**Cavia porcellus EIF4G1 Uncharacterized protein**

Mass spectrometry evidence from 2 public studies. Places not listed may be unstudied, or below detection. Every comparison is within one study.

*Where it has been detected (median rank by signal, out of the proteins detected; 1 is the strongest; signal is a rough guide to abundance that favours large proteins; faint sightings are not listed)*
- sclera  no. 160 of 6100 (1 study)
- choroid  no. 220 of 6700 (1 study)
- retina  no. 640 of 6600 (1 study)

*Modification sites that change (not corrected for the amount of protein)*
- S1088 phosphorylation (XP_013015548.1): left ventricle free wall of guinea pig hearts; aortic constriction plus isoproterenol heart failure vs sham control: 1.4× lower (n=4)